# Glycine max 4-alpha-glucanotransferase (LOC100793021)

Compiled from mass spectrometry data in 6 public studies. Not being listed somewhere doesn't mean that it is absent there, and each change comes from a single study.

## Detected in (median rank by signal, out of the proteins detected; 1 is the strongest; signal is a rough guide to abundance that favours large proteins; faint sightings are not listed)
leaf: rank 600 of 1900 (3 studies, 310 to 1300)
alternative protein food: rank 1600 of 4300 (1 study)
seed: rank 2400 of 3500 (1 study)
root: rank 3500 of 5500 (1 study)